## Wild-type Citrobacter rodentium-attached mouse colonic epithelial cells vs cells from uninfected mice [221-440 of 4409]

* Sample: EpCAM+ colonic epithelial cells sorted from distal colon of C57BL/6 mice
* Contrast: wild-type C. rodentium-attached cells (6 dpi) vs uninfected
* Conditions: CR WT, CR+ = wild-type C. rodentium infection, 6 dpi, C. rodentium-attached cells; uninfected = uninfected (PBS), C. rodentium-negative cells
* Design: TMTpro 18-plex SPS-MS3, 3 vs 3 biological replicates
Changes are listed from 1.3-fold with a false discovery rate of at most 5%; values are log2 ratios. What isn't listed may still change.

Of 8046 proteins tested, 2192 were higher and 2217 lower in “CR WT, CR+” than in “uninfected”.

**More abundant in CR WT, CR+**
gene	name	log2 fold change	same direction in
groS	Co-chaperonin GroES	+4.7	3/3
ROD_08441	Putative glutathione S-transferase	+4.7	3/3
ROD_23191	UPF0352 protein ROD_23191	+4.6	2/2
ROD_46411	CRM domain-containing protein	+4.6	3/3
lysC	Aspartokinase	+4.6	3/3
stpA	DNA-binding protein	+4.6	3/3
ROD_01681	UPF0325 protein ROD_01681	+4.6	3/3
fkpA	Peptidyl-prolyl cis-trans isomerase	+4.6	3/3
ahpC	Alkyl hydroperoxide reductase C	+4.6	3/3
metK	S-adenosylmethionine synthase	+4.6	3/3
metN	D-methionine ABC transporter, ATP-binding protein	+4.6	3/3
glnH	Glutamine ABC transporter, substrate-binding protein	+4.6	3/3
rpsA	30S ribosomal protein S1	+4.6	3/3
asd	Aspartate-semialdehyde dehydrogenase	+4.6	3/3
cysP	Thiosulphate ABC transporter, substrate-binding protein	+4.6	3/3
hupB	DNA-binding protein HU-beta	+4.6	3/3
bamD	Outer membrane protein assembly factor BamD	+4.6	3/3
pykA	Pyruvate kinase	+4.6	3/3
mpl	UDP-N-acetylmuramate--L-alanyl-gamma-D-glutamyl-meso-2,6-diaminoheptandioate ligase	+4.6	3/3
entA	2,3-dihydro-2,3-dihydroxybenzoate dehydrogenase	+4.6	3/3
nlpB	Outer membrane protein assembly factor BamC	+4.6	3/3
lepB	Signal peptidase I	+4.6	3/3
minD	Septum site-determining protein MinD	+4.6	3/3
ihfA	Integration host factor subunit alpha	+4.6	3/3
pheS	Phenylalanine--tRNA ligase alpha subunit	+4.6	3/3
aspC	Aminotransferase	+4.6	3/3
ompX	Outer membrane protein X	+4.6	3/3
ilvA	L-threonine dehydratase	+4.6	3/3
srmB	ATP-dependent RNA helicase SrmB	+4.6	3/3
pfkA	ATP-dependent 6-phosphofructokinase	+4.6	3/3
modF	Putative molybdenum transport ATP-binding protein (Photorepair protein PhrA)	+4.6	3/3
hns	DNA-binding protein	+4.6	3/3
cesF	T3SS chaperone CesF	+4.6	3/3
rpoB	DNA-directed RNA polymerase subunit beta	+4.6	3/3
ROD_47072	Hypothetical prophage protein	+4.6	3/3
adk	Adenylate kinase	+4.6	3/3
osmE	Osmotically inducible lipoprotein E	+4.6	3/3
nlpD	Lipoprotein	+4.6	3/3
ilvC	Ketol-acid reductoisomerase (NADP(+))	+4.6	3/3
ROD_41031	Hemolysin	+4.6	3/3
typA	50S ribosomal subunit assembly factor BipA	+4.5	3/3
rpsJ	30S ribosomal protein S10	+4.5	3/3
dnaK	Chaperone protein DnaK	+4.5	3/3
psd	Phosphatidylserine decarboxylase proenzyme	+4.5	3/3
acpP	Acyl carrier protein	+4.5	3/3
ndh	NADH dehydrogenase	+4.5	3/3
hupA	DNA-binding protein HU-alpha	+4.5	3/3
ROD_14861	Selenoprotein YdfZ	+4.5	3/3
ROD_41711	YicC family protein	+4.5	3/3
fabI	Enoyl-[acyl-carrier-protein] reductase	+4.5	3/3
gdhA	Glutamate dehydrogenase	+4.5	3/3
skp	Chaperone protein Skp	+4.5	3/3
eda	KHG/KDPG aldolase	+4.5	3/3
mscL	Large-conductance mechanosensitive channel	+4.5	3/3
nusG	Transcription termination/antitermination protein NusG	+4.5	3/3
ROD_40201	Putative NADPH-dependent FMN reductase	+4.5	3/3
tatA	Sec-independent protein translocase protein TatA	+4.5	3/3
serC	Phosphoserine aminotransferase	+4.5	3/3
ROD_15771	Possible exported protein	+4.5	3/3
ROD_09341	Putative prophage lipoprotein	+4.5	3/3
argH	Argininosuccinate lyase	+4.5	3/3
tyrS	Tyrosine--tRNA ligase	+4.5	3/3
rpoD	RNA polymerase sigma factor RpoD	+4.5	3/3
eae	Intimin	+4.5	3/3
ROD_39821	UPF0438 protein YifE	+4.5	3/3
speA	Biosynthetic arginine decarboxylase	+4.5	2/2
espA	T3SS translocator protein EspA	+4.5	3/3
dcyD	D-cysteine desulfhydrase	+4.5	3/3
argD	Acetylornithine/succinyldiaminopimelate aminotransferase	+4.5	3/3
rpsI	30S ribosomal protein S9	+4.5	3/3
rph	Ribonuclease PH	+4.5	3/3
argG	Argininosuccinate synthase	+4.5	3/3
rlmE	Ribosomal RNA large subunit methyltransferase E	+4.5	3/3
livK	Leucine-specific ABC transporter,substrate-binding protein	+4.5	3/3
rho	Transcription termination factor Rho	+4.5	3/3
ssuE	FMN reductase (sulfate starvation-induced protein)	+4.5	3/3
rlmB	23S rRNA (guanosine-2'-O-)-methyltransferase RlmB	+4.5	3/3
can	Carbonic anhydrase	+4.5	3/3
ROD_08211	Putative exported protein	+4.5	3/3
ROD_30481	CRISPR-associated protein	+4.5	3/3
groL	Chaperonin GroEL	+4.5	3/3
mscS	Small-conductance mechanosensitive channel	+4.5	3/3
cydC	Transport ATP-binding protein CydC	+4.5	3/3
glgB	1,4-alpha-glucan branching enzyme GlgB	+4.5	3/3
oppA	Oligopeptide ABC transporter, substrate-binding protein	+4.5	3/3
pgi	Glucose-6-phosphate isomerase	+4.5	3/3
rpmE	50S ribosomal protein L31	+4.5	3/3
icd	Isocitrate dehydrogenase	+4.5	3/3
ROD_44171	Putative transcription accessory protein	+4.4	3/3
argB	Acetylglutamate kinase	+4.4	3/3
leuB	3-isopropylmalate dehydrogenase	+4.4	3/3
btuB	Vitamin B12 transporter BtuB	+4.4	3/3
ROD_46271	Putative organic solvent tolerance protein	+4.4	3/3
pgl	6-phosphogluconolactonase	+4.4	3/3
thiJ	4-methyl-5(B-hydroxyethyl)-thiazole monophosphate biosynthesis protein	+4.4	3/3
dapA	4-hydroxy-tetrahydrodipicolinate synthase	+4.4	3/3
mtlD	Mannitol-1-phosphate 5-dehydrogenase	+4.4	3/3
serS	Serine--tRNA ligase	+4.4	3/3
pal	Peptidoglycan-associated protein	+4.4	3/3
hemC	Porphobilinogen deaminase	+4.4	3/3
hslT	Small heat shock protein IbpA	+4.4	3/3
infB	Translation initiation factor IF-2	+4.4	3/3
tig	Trigger factor	+4.4	3/3
ppa	Inorganic pyrophosphatase	+4.4	3/3
nusA	Transcription termination/antitermination protein NusA	+4.4	3/3
nifU	Iron-sulfur cluster assembly scaffold protein IscU	+4.4	3/3
ubiB	Probable protein kinase UbiB	+4.4	2/2
nagB	Glucosamine-6-phosphate deaminase	+4.4	3/3
ompA	Outer membrane protein A	+4.4	3/3
aceF	Acetyltransferase component of pyruvate dehydrogenase complex	+4.4	3/3

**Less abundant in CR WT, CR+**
symbol	name	log2 fold change	same direction in
Prkcd	Protein kinase C delta type	-1.9	3/3
Pkm	Pyruvate kinase PKM	-1.9	3/3
Cth	Cystathionine gamma-lyase	-1.9	3/3
Sod1	Superoxide dismutase [Cu-Zn]	-1.9	3/3
Dhrs11	Dehydrogenase/reductase SDR family member 11	-1.9	3/3
Akr1c13	Aldo-keto reductase family 1 member C13	-1.9	3/3
Abat	4-aminobutyrate aminotransferase, mitochondrial	-1.9	3/3
Gstm2	Glutathione S-transferase Mu 2	-1.9	3/3
Nat2	Arylamine N-acetyltransferase 2	-1.9	3/3
Rap2a	Ras-related protein Rap-2a	-1.9	3/3
Ddt	D-dopachrome decarboxylase	-1.9	3/3
Rbks	Ribokinase	-1.9	3/3
Arg2	Arginase-2, mitochondrial	-1.9	3/3
Wdr44	WD repeat-containing protein 44	-1.9	3/3
Enoph1	Enolase-phosphatase E1	-1.9	3/3
Pdk2	[Pyruvate dehydrogenase (acetyl-transferring)] kinase isozyme 2, mitochondrial	-1.9	3/3
Agfg2	Arf-GAP domain and FG repeat-containing protein 2	-1.9	3/3
Igf2bp2	Insulin-like growth factor 2 mRNA-binding protein 2	-1.9	3/3
Gpx4	Phospholipid hydroperoxide glutathione peroxidase GPX4	-1.9	3/3
Pbld2	Phenazine biosynthesis-like domain-containing protein 2	-1.9	3/3
Wdr1	WD repeat-containing protein 1	-1.9	3/3
Gmfb	Glia maturation factor beta	-1.9	3/3
Gstm3	Glutathione S-transferase Mu 3	-1.9	3/3
Cmpk1	UMP-CMP kinase	-1.9	3/3
Mcoln1	Mucolipin-1	-1.9	3/3
Galk2	N-acetylgalactosamine kinase	-1.8	3/3
Rimoc1	RAB7A-interacting MON1-CCZ1 complex subunit 1	-1.8	3/3
Ggact	Gamma-glutamylaminecyclotransferase	-1.8	3/3
Klb	Beta-klotho	-1.8	3/3
Slc37a2	Glucose-6-phosphate exchanger SLC37A2	-1.8	3/3
Ggh	Gamma-glutamyl hydrolase	-1.8	3/3
Gsta4	Glutathione S-transferase A4	-1.8	3/3
Ppp3r1	Calcineurin subunit B type 1	-1.8	3/3
Acyp1	Acylphosphatase-1	-1.8	3/3
Pebp1	Phosphatidylethanolamine-binding protein 1	-1.8	3/3
Rapgefl1	Rap guanine nucleotide exchange factor-like 1	-1.8	3/3
S100a1	Protein S100-A1	-1.8	3/3
Dffb	DNA fragmentation factor subunit beta	-1.8	3/3
Bola2	BolA-like protein 2	-1.8	3/3
Pip5k1b	Phosphatidylinositol 4-phosphate 5-kinase type-1 beta	-1.8	3/3
Nagk	N-acetyl-D-glucosamine kinase	-1.8	3/3
Akr1a1	Aldo-keto reductase family 1 member A1	-1.8	3/3
Klhl24	Kelch-like protein 24	-1.8	3/3
Akr1b1	Aldo-keto reductase family 1 member B1	-1.8	3/3
Gdi1	Rab GDP dissociation inhibitor alpha	-1.8	3/3
Chp2	Calcineurin B homologous protein 2	-1.8	3/3
Gsn	Gelsolin	-1.8	3/3
Naaladl1	Aminopeptidase NAALADL1	-1.8	3/3
Nudt4	Diphosphoinositol polyphosphate phosphohydrolase 2	-1.8	3/3
Sult1b1	Sulfotransferase 1B1	-1.8	3/3
Pm20d1	N-fatty-acyl-amino acid synthase/hydrolase PM20D1	-1.8	3/3
Thumpd3	tRNA (guanine(6)-N(2))-methyltransferase THUMP3	-1.8	3/3
Phlpp2	PH domain leucine-rich repeat-containing protein phosphatase 2	-1.8	3/3
Pura	Transcriptional activator protein Pur-alpha	-1.7	3/3
Nt5c	5'(3')-deoxyribonucleotidase, cytosolic type	-1.7	3/3
Pnp	Purine nucleoside phosphorylase	-1.7	3/3
Ugdh	UDP-glucose 6-dehydrogenase	-1.7	3/3
Relb	Transcription factor RelB	-1.7	3/3
Sod3	Extracellular superoxide dismutase [Cu-Zn]	-1.7	3/3
Aco1	Cytoplasmic aconitate hydratase	-1.7	3/3
Dgkq	Diacylglycerol kinase theta	-1.7	3/3
Acss2	Acetyl-coenzyme A synthetase, cytoplasmic	-1.7	3/3
Pgls	6-phosphogluconolactonase	-1.7	3/3
Gstm7	Glutathione S-transferase Mu 7	-1.7	3/3
Txn	Thioredoxin	-1.7	3/3
Slc25a34	Solute carrier family 25 member 34	-1.7	3/3
Ttc38	Tetratricopeptide repeat protein 38	-1.7	3/3
Pgm2	Phosphopentomutase	-1.7	3/3
Ezr	Ezrin	-1.7	3/3
Gstt1	Glutathione S-transferase theta-1	-1.7	3/3
Znf414	Zinc finger protein 414	-1.7	3/3
Gsdme	Gasdermin-E	-1.7	3/3
Tuba4a	Tubulin alpha-4A chain	-1.7	3/3
Dio1	Type I iodothyronine deiodinase	-1.7	3/3
Plcd1	1-phosphatidylinositol 4,5-bisphosphate phosphodiesterase delta-1	-1.7	3/3
Tkfc	Triokinase/FMN cyclase	-1.6	3/3
Gstm1	Glutathione S-transferase Mu 1	-1.6	3/3
Cyp2s1	Cytochrome P450 2S1	-1.6	3/3
Atox1	Copper transport protein ATOX1	-1.6	3/3
Nqo1	NAD(P)H dehydrogenase [quinone] 1	-1.6	3/3
Fbp2	Fructose-1,6-bisphosphatase isozyme 2	-1.6	3/3
Bmp3	Bone morphogenetic protein 3	-1.6	3/3
Bcl2l14	Apoptosis facilitator Bcl-2-like protein 14	-1.6	3/3
Prkca	Protein kinase C alpha type	-1.6	3/3
Purb	Transcriptional regulator protein Pur-beta	-1.6	3/3
Arf6	ADP-ribosylation factor 6	-1.6	3/3
Cbr1	Carbonyl reductase [NADPH] 1	-1.6	3/3
Man2c1	Alpha-mannosidase 2C1	-1.6	3/3
Themis3	Protein THEMIS3	-1.6	3/3
Tsc22d4	TSC22 domain family protein 4	-1.6	3/3
Slc25a42	Mitochondrial coenzyme A transporter SLC25A42	-1.6	3/3
Ldha	L-lactate dehydrogenase A chain	-1.6	3/3
Pklr	Pyruvate kinase PKLR	-1.6	3/3
Pnpo	Pyridoxine-5'-phosphate oxidase	-1.6	3/3
Dennd1b	DENN domain-containing protein 1B	-1.6	3/3
Gstp1	Glutathione S-transferase P 1	-1.6	3/3
Cstb	Cystatin-B	-1.6	3/3
Gnl1	Guanine nucleotide-binding protein-like 1	-1.6	3/3
Acap2	Arf-GAP with coiled-coil, ANK repeat and PH domain-containing protein 2	-1.6	3/3
Tubal3	Tubulin alpha chain-like 3	-1.6	3/3
Bco2	Carotenoid-cleaving dioxygenase, mitochondrial	-1.6	3/3
Abcc6	ATP-binding cassette sub-family C member 6	-1.6	3/3
Tfcp2l1	Transcription factor CP2-like protein 1	-1.6	3/3
Hs1bp3	HCLS1-binding protein 3	-1.6	3/3
Wwc2	Protein WWC2	-1.6	3/3
Ostf1	Osteoclast-stimulating factor 1	-1.6	3/3
Mpi	Mannose-6-phosphate isomerase	-1.6	3/3
Lasp1	LIM and SH3 domain protein 1	-1.6	3/3
Adk	Adenosine kinase	-1.6	3/3
Pgm1	Phosphoglucomutase-1	-1.6	3/3